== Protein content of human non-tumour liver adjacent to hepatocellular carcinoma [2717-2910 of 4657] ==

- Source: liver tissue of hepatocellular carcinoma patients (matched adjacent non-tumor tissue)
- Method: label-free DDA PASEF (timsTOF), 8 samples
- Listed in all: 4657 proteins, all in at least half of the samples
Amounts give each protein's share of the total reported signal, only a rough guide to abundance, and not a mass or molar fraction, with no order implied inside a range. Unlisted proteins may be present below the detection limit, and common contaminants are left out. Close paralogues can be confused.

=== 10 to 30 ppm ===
- AAMP
- AGMO
- AGPAT2
- AHCTF1
- ANXA9
- AQP1
- ARHGEF10L
- ARHGEF12
- ARMC1
- ARMC10
- ATPAF1
- BANF1
- BARGIN
- BAX
- BOLA2
- BTN3A3
- CA14
- CA5A
- CAMP
- CBR3
- CC2D1A
- CCS
- CD151
- CD44
- CELF1
- CHP1
- CIRBP
- CISD3
- COMMD9
- COPG2
- CYBC1
- CYP2C19
- CYP4V2
- DCTN4
- DDX21
- DERL1
- DGUOK
- DHODH
- DIAPH2
- DNAJC7
- DOCK2
- DPY19L1
- EARS2
- EIF2B1
- EIF2B5
- ERAP2
- ERI3
- EVL
- EXOC7
- F5
- FAAH
- FAM136A
- FCER1G
- FXN
- FXR1
- GATD1
- GIPC2
- GLA
- GNB4
- GNG10
- GOLPH3
- HINT3
- HLA-DPB1
- HPN
- IFI30
- IGKV3-15
- INPP1
- IST1
- KIAA1217
- KLC1
- KPNA3
- L3HYPDH
- LAMB1
- LETMD1
- LIMS2
- LIN7C
- LMAN2L
- LONP2
- LRRC40
- LSM8
- LZIC
- MAPK3
- MRPL37
- MT-CYB
- NAA50
- NAT10
- NDUFB1
- NECTIN2
- NES
- NEU1
- NHP2
- NID2
- NMI
- NOL3
- NRP1
- NUDT9
- NUP54
- NUP88
- OAS1
- OGT
- OLFML3
- OTULIN
- PABPN1
- PALMD
- PCBD2
- PDLIM7
- PDS5B
- PEF1
- PEX11G
- PEX3
- PFDN4
- PFDN5
- PGM5
- PIN1
- PLBD1
- PLSCR1
- PPP1R21
- PPP6R3
- PRPF4
- PRRC1
- PSME3
- PSPH
- PTCD3
- PTGIS
- RAB11FIP1
- RAB27A
- RAB43
- RAE1
- RALGAPA2
- RANBP3
- RAP2C
- RAPH1
- RBM25
- RBM4
- RBM47
- RCC2
- RDH13
- RENBP
- RHOB
- RHOT1
- RIPK1
- RMND1
- RNF114
- RPL35
- RPS6KA1
- RRAGC
- RSL1D1
- SART1
- SCAMP3
- SCPEP1
- SDCBP
- SDF4
- SDHD
- SEC62
- SF3B6
- SGTA
- SH3BGRL2
- SH3GLB1
- SLC16A2
- SMAP2
- SNCA
- SRC
- SRRM2
- SRSF4
- SRSF5
- SRSF9
- STRN3
- SUGCT
- SULT1A4
- SUPT16H
- SUPV3L1
- SWAP70
- TAPBPL
- TBC1D17
- TBC1D9B
- TBL1XR1
- TCERG1
- TES
- TIMMDC1
- TMEM30A
- TMLHE
- TMX3
- TMX4
- TRIM21
- TTC1
- TXLNA
- UBE2O
- UBE3A
- UBXN1
- UNC45A
- VPS11
- VPS13A
- WASHC2A
- ZFR